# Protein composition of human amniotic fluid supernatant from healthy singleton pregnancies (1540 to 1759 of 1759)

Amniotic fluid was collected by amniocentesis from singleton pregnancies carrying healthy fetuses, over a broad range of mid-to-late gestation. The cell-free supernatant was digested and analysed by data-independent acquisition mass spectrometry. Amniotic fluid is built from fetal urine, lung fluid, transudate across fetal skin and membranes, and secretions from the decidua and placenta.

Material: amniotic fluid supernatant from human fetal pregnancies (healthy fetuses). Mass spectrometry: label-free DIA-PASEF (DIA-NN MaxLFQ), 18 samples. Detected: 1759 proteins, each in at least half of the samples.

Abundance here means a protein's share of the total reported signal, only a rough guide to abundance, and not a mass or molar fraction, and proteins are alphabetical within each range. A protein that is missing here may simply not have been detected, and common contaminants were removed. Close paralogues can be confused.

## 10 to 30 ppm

* ADAMDEC1
* COMT
* ECI1
* EPCAM
* GCHFR
* GLTP
* HLA-B
* LGALSL
* LGMN
* MAB21L4
* PBLD
* PLP2
* PSMB3
* PTMS
* RAB1A
* RALA
* RPL15
* RPL22
* SDC2
* VPS35

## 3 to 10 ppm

* ABCA13
* ABCC2
* ACLY
* ACP2
* ACSL4
* ADGRD1
* ADPGK
* AKR7A2
* ALAD
* AMY1B/AMY1C/AMY1A
* ANXA9
* AP1B1
* AP2B1/AP1B1
* AP2M1
* APEX1
* APMAP
* ARL8A/ARL8B
* ARPC3
* ART4
* ASAH2
* ASL
* ATIC
* ATP5F1A
* B3GNT8
* B4GALT4
* BAIAP2L1
* CASP6
* CD46
* CD5L
* CD82
* CD99
* CDA
* CHMP2A
* CHODL
* CNBP
* CNP
* COPA
* COPB2
* COPG1
* CORO1A
* CORO1B
* CPB1
* CPS1
* CRIM1
* CRYL1
* CS
* CSF2RA
* CTNNB1
* DBH
* DCBLD2
* DDB1
* DDC
* DDX3X
* DNER
* DNPEP
* DPEP2
* DYNC1I2
* ECH1
* EEF1B2
* EIF2S3/EIF2S3B
* EMILIN3
* ENO2
* EPHA2
* FASN
* FCN2
* FERMT3
* FKBP10
* FST
* FUT3/FUT6
* GALC
* GALNT18
* GAP43
* GDPD3
* GFPT1
* GLG1
* GOLIM4
* GP1BA
* GPD1
* GPR180
* GSTM2
* GSTM3
* GUSB
* HAL
* HEPH
* HINT1
* HMGN2
* HSPA4
* HTRA4
* IDE
* IGHV3-9
* ITFG1
* ITGB2
* ITGBL1
* JAG1
* KIF5B
* KLK6
* LMNB2
* LRP11
* LRRC4B
* LSP1
* MAN1B1
* MAPK14
* MAPK3
* MEGF6
* MEGF9
* MGAT3
* MIA3
* MMP12
* MPST
* MUC17
* MYO15B
* NAALAD2
* NCR3LG1
* NES
* NHERF2
* NOMO3/NOMO1/NOMO2
* NOTCH2
* NRAS
* NRBP1
* OAT
* PAIP1
* PAK2
* PCDH18
* PCSK1N
* PCSK9
* PF4
* PKP1
* POF1B
* PRKAR1A
* PRKG2
* PSMD10
* PSMD6
* PTGFRN
* PTMA
* QARS1
* RAB14
* RAB2A
* RAB35
* RAB8A
* RAP2C
* RHOG
* RPIA
* RPL12
* RPL18
* RPL30
* RPL7
* RPS4X
* RRAS
* SCARA5
* SCARF2
* SDK1
* SEMG1
* SERPINA12
* SERPINI1
* SLC13A2
* SLC4A1
* SLC5A6
* SLIT3
* SMOC1
* SNAP23
* SPOCK1
* ST3GAL1
* ST6GAL1
* STX3
* SULT1A3/SULT1A4
* TFPI2
* THSD7A
* TJP2
* TLR2
* TMC5
* TMED10
* TMPRSS11E
* TMPRSS2
* TNFRSF21
* TPST1
* TSN
* TTC38
* TXNDC12
* TXNDC15
* TXNRD1
* USH1C
* WNT2
* WNT5A/WNT5B
* XYLT2

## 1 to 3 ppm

* ADAMTS8
* AHCYL1
* ALDOB
* C1QTNF3
* CNTFR
* FAM20C
* KIF14
* PALS1
* PDCD5
* PLA2G2A
* RPS17
* SNED1
* STAB1
* ULBP3
* VDAC1
* XPO1